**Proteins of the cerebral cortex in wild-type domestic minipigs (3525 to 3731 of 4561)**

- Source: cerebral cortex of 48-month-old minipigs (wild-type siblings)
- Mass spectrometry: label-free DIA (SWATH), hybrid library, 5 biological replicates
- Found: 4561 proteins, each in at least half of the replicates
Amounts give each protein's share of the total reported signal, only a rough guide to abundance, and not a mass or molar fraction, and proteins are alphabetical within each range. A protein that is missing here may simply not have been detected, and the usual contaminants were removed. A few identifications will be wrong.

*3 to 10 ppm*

| symbol | protein name |
| --- | --- |
| A0A8W4FQS3 | SH2 domain-containing protein |
| ABHD17B | Alpha/beta hydrolase domain-containing protein 17B |
| ABL2 | Tyrosine-protein kinase |
| ADAM11 | ADAM metallopeptidase domain 11 |
| ADCY1 | Adenylate cyclase type 1 |
| ADGRB1 | Adhesion G protein-coupled receptor B1 |
| AFG1L | AFG1-like ATPase |
| AIDA | Axin interactor, dorsalization-associated protein |
| AIFM3 | Apoptosis-inducing factor 3 |
| ANKRD28 | Ankyrin repeat domain 28 |
| APOB | Apolipoprotein B |
| ASMTL | Acetylserotonin O-methyltransferase like |
| ATAT1 | Alpha-tubulin N-acetyltransferase 1 |
| ATG5 | Autophagy protein 5 |
| ATP8A2 | Phospholipid-transporting ATPase |
| AUP1 | Lipid droplet-regulating VLDL assembly factor AUP1 |
| BANF1 | Barrier-to-autointegration factor |
| BCAS2 | Pre-mRNA-splicing factor SPF27 |
| BECN1 | Beclin-1 |
| BGN | Biglycan |
| BMPR2 | Bone morphogenetic protein receptor type-2 |
| C14H1orf198 | Chromosome 14 C1orf198 homolog |
| CBX1 | Chromobox 1 |
| CCDC43 | Coiled-coil domain-containing protein 43 |
| CCDC47 | PAT complex subunit CCDC47 |
| CD109 | CD109 antigen |
| CDH10 | Cadherin-10 |
| CDKL5 | Cyclin-dependent kinase-like 5 |
| CFAP20 | Cilia-and flagella-associated protein 20 |
| CFH | Complement factor H |
| CIAO2B | Cytosolic iron-sulfur assembly component 2B |
| CLCC1 | Chloride channel CLIC-like protein 1 |
| CLCN4 | Chloride channel protein |
| CNNM1 | Metal transporter |
| CNNM2 | Metal transporter |
| CNTNAP4 | Contactin associated protein family member 4 |
| COL18A1 | Collagen alpha-1(XVIII) chain |
| COMMD1 | COMM domain-containing protein 1 |
| COMMD3 | COMM domain-containing protein 3 |
| COMMD8 | COMM domain containing 8 |
| COQ7 | 5-demethoxyubiquinone hydroxylase, mitochondrial |
| COQ8A | Atypical kinase COQ8A, mitochondrial |
| CPSF7 | Cleavage and polyadenylation specificity factor subunit 7 |
| CPT1C | Palmitoyl thioesterase CPT1C |
| CRACD | Capping protein inhibiting regulator of actin dynamics |
| CRELD1 | protein disulfide-isomerase |
| CTBP2 | C-terminal-binding protein 2 |
| CTNNBIP1 | Beta-catenin-interacting protein 1 |
| CTSA | Carboxypeptidase |
| CTSF | Cathepsin F |
| DAAM1 | Disheveled-associated activator of morphogenesis 1 |
| DDRGK1 | DDRGK domain-containing protein 1 |
| DHX36 | ATP-dependent DNA/RNA helicase DHX36 |
| DNAJC19 | Mitochondrial import inner membrane translocase subunit TIM14 |
| EEFSEC | Selenocysteine-specific elongation factor |
| EIF3K | Eukaryotic translation initiation factor 3 subunit K |
| EML4 | Echinoderm microtubule-associated protein-like 4 |
| FAM171B | Family with sequence similarity 171 member B |
| FBXL15 | F-box/LRR-repeat protein 15 |
| FHIP2A | FHF complex subunit HOOK interacting protein 2A |
| FIBP | Acidic fibroblast growth factor intracellular-binding protein isoform b |
| FUCA2 | Alpha-L-fucosidase |
| FXN | Frataxin, mitochondrial |
| GAA | Lysosomal alpha-glucosidase |
| GALK2 | N-acetylgalactosamine kinase |
| GAMT | Guanidinoacetate N-methyltransferase |
| GARNL3 | GTPase-activating Rap/Ran-GAP domain-like protein 3 |
| GBA2 | Non-lysosomal glucosylceramidase |
| GET4 | Guided entry of tail-anchored proteins factor 4 |
| GGACT | Gamma-glutamylaminecyclotransferase |
| GGCT | Gamma-glutamylcyclotransferase |
| GK | glycerol kinase |
| GPR37 | G protein-coupled receptor 37 |
| GPRC5B | G protein-coupled receptor class C group 5 member B |
| GRM7 | Glutamate metabotropic receptor 7 |
| HDAC6 | Protein deacetylase HDAC6 |
| HSD17B7 | 3-keto-steroid reductase/17-beta-hydroxysteroid dehydrogenase 7 |
| HSPG2 | Basement membrane-specific heparan sulfate proteoglycan core protein |
| HYPK | Huntingtin-interacting protein K |
| ILKAP | Integrin-linked kinase-associated serine/threonine phosphatase 2C |
| ITM2B | Integral membrane protein 2B |
| ITPK1 | Inositol-tetrakisphosphate 1-kinase |
| KCNC3 | Potassium voltage-gated channel subfamily C member 3 |
| KCNJ10 | Potassium inwardly rectifying channel subfamily J member 10 |
| KIAA0930 | KIAA0930 |
| LGALS3 | Galectin |
| LIMA1 | LIM domain and actin-binding protein 1 |
| LOC100518170 | DUF4939 domain-containing protein |
| LOC106507512 | KASH5-like coiled-coil domain-containing protein |
| LOC110257936 | Putative GTP-binding protein 6 |
| LRRC73 | Leucine-rich repeat-containing protein 73 |
| LRRC8B | Leucine rich repeat containing 8 VRAC subunit B |
| LRRFIP1 | LRR binding FLII interacting protein 1 |
| LSM14A | LSm14A |
| LY6H | Lymphocyte antigen 6H |
| LYRM7 | Complex III assembly factor LYRM7 |
| MACROH2A1 | Core histone macro-H2A |
| MARK3 | MAP/microtubule affinity-regulating kinase 3 |
| MCAT | Malonyl-CoA-acyl carrier protein transacylase, mitochondrial |
| MICU3 | Mitochondrial calcium uptake family member 3 |
| MOGS | Mannosyl-oligosaccharide glucosidase |
| MRPL11 | Large ribosomal subunit protein uL11m |
| MRPL17 | Large ribosomal subunit protein bL17m |
| MRPL23 | Large ribosomal subunit protein uL23m |
| MRPL40 | Large ribosomal subunit protein mL40 |
| MRPL46 | Large ribosomal subunit protein mL46 |
| MRPL50 | Large ribosomal subunit protein mL50 |
| MRPL54 | Large ribosomal subunit protein mL54 |
| MRPL58 | Large ribosomal subunit protein mL62 |
| MRPS23 | Small ribosomal subunit protein mS23 |
| MRPS35 | Mitochondrial ribosomal protein S35 |
| MRPS6 | Small ribosomal subunit protein bS6m |
| MT-ND2 | NADH-ubiquinone oxidoreductase chain 2 |
| MT2A | Metallothionein-2A |
| MTHFR | Methylenetetrahydrofolate reductase |
| MTMR7 | Myotubularin related protein 7 |
| MTRF1L | Peptide chain release factor 1-like, mitochondrial |
| MYO1C | Unconventional myosin-Ic |
| NAA50 | N-alpha-acetyltransferase 50 |
| NAPEPLD | N-acyl-phosphatidylethanolamine-hydrolyzing phospholipase D |
| NDUFAF5 | Arginine-hydroxylase NDUFAF5, mitochondrial |
| NOP58 | Nucleolar protein 58 |
| NPTX2 | Neuronal pentraxin 2 |
| NT5C3B | 5'-nucleotidase |
| NTAQ1 | Protein N-terminal glutamine amidohydrolase |
| NUCKS1 | Nuclear casein kinase and cyclin dependent kinase substrate 1 |
| NXN | Nucleoredoxin |
| OLFML3 | Olfactomedin like 3 |
| OTUD7A | ubiquitinyl hydrolase 1 |
| P2RY12 | Purinergic receptor P2Y12 |
| PAAF1 | Proteasomal ATPase-associated factor 1 |
| PANK4 | 4'-phosphopantetheine phosphatase |
| PARS2 | Probable proline--tRNA ligase, mitochondrial |
| PCK2 | Phosphoenolpyruvate carboxykinase [GTP], mitochondrial |
| PCYT1B | choline-phosphate cytidylyltransferase |
| PDF | Peptide deformylase |
| PEX14 | Peroxisomal membrane protein PEX14 |
| PGAP1 | GPI inositol-deacylase |
| PGM5 | Phosphoglucomutase 5 |
| PLA2G6 | 85/88 kDa calcium-independent phospholipase A2 |
| PLCD1 | Phosphoinositide phospholipase C |
| PLCD4 | 1-phosphatidylinositol 4,5-bisphosphate phosphodiesterase delta-4 |
| PLEKHO2 | Pleckstrin homology domain containing O2 |
| PLLP | Plasmolipin |
| PPP1R14B | Protein phosphatase 1 regulatory subunit 14B |
| PRKG1 | cGMP-dependent protein kinase |
| PRPF31 | U4/U6 small nuclear ribonucleoprotein Prp31 |
| PSME3 | Proteasome activator complex subunit 3 |
| PSMG4 | Proteasome assembly chaperone 4 |
| PTPRN | Protein tyrosine phosphatase receptor type N |
| QRSL1 | Glutamyl-tRNA(Gln) amidotransferase subunit A, mitochondrial |
| RAB9B | small monomeric GTPase |
| RANBP10 | RAN binding protein 10 |
| RB1CC1 | RB1-inducible coiled-coil protein 1 |
| RBM17 | Splicing factor 45 |
| RMC1 | Regulator of MON1-CCZ1 |
| RNASEH2A | Ribonuclease |
| RNF11 | RING finger protein 11 |
| RNF40 | E3 ubiquitin protein ligase |
| RPL37A | Large ribosomal subunit protein eL43 |
| RRAS | RAS related |
| RTN4RL2 | Reticulon 4 receptor like 2 |
| SARM1 | NAD(+) hydrolase SARM1 |
| SCN1A | Sodium channel protein |
| SCN3A | Sodium channel protein |
| SCN3B | Sodium channel regulatory subunit beta-3 |
| SERPINA1 | Alpha-1-antitrypsin |
| SERPINB8 | Serpin B8 |
| SESTD1 | SEC14 domain and spectrin repeat-containing protein 1 |
| SLC30A1 | Solute carrier family 30 member 1 |
| SLC7A11 | Cystine/glutamate transporter |
| SLC7A8 | Large neutral amino acids transporter small subunit 2 |
| SMARCA4 | SWI/SNF related, matrix associated, actin dependent regulator of chromatin, subfamily a, member 4 |
| SNAPIN | SNARE-associated protein Snapin |
| SNRPC | U1 small nuclear ribonucleoprotein C |
| SPRYD4 | SPRY domain-containing protein 4 |
| SRP9 | Signal recognition particle 9 kDa protein |
| SRRM1 | Serine/arginine repetitive matrix protein 1 |
| SV2C | Synaptic vesicle glycoprotein 2C |
| SVOP | Synaptic vesicle 2-related protein |
| SYNGR2 | Synaptogyrin |
| TATDN1 | Deoxyribonuclease TATDN1 |
| TESC | Calcineurin B homologous protein 3 |
| TEX2 | Testis expressed 2 |
| TGFBRAP1 | Transforming growth factor beta receptor associated protein 1 |
| THA1 | Threonine aldolase 1 |
| THUMPD1 | THUMP domain-containing protein 1 |
| TIA1 | Cytotoxic granule associated RNA binding protein TIA1 |
| TIMM10B | Mitochondrial import inner membrane translocase subunit |
| TIMM21 | Mitochondrial import inner membrane translocase subunit Tim21 |
| TIMM8B | Mitochondrial import inner membrane translocase subunit |
| TOP1 | DNA topoisomerase I |
| TPRKB | EKC/KEOPS complex subunit TPRKB |
| TSTD3 | Sulfurtransferase |
| TTYH3 | Protein tweety homolog |
| UBAC1 | Ubiquitin-associated domain-containing protein 1 |
| UBE2F | E2 NEDD8-conjugating enzyme |
| UBE2L6 | E2 ubiquitin-conjugating enzyme |
| USP11 | ubiquitinyl hydrolase 1 |
| USP35 | Ubiquitin carboxyl-terminal hydrolase |
| VCPKMT | Protein N-lysine methyltransferase METTL21D |
| VPS37B | VPS37B subunit of ESCRT-I |
| WDR11 | WD repeat-containing protein 11 |
| XRCC1 | DNA repair protein XRCC1 |
| YLPM1 | YLP motif-containing protein 1 |
| ZFAND2B | AN1-type zinc finger protein 2B isoform X1 |
| ZFR | Zinc finger RNA-binding protein |